## Free fatty acids in fasting blood plasma of normal-weight human adolescents

Blood plasma was collected after an overnight fast from normal-weight adolescents aged 11 to 21, who served as a reference group in a study of obesity, physical activity and markers of diabetes risk. A targeted mass spectrometry panel measured a small set of non-esterified (free) long-chain fatty acids. In the fasting state these fatty acids come mainly from lipolysis of triglyceride stored in adipose tissue and circulate bound to albumin.

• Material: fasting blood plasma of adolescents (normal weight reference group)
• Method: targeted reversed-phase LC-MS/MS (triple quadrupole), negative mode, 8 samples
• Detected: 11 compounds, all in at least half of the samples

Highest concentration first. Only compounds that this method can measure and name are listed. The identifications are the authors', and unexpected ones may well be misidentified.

• Oleic acid
• Palmitic acid
• Linoleic acid
• Stearic acid
• Palmitoleic acid
• Elaidic acid
• Linolenic acid
• DHA
• Myristic acid
• Arachidonic acid
• EPA

Oleic, palmitic and linoleic acids rank highest, followed by stearic acid, which mirrors the fatty acid make-up of human adipose triglyceride. The trans fatty acid elaidic acid is detected and most likely comes from the diet.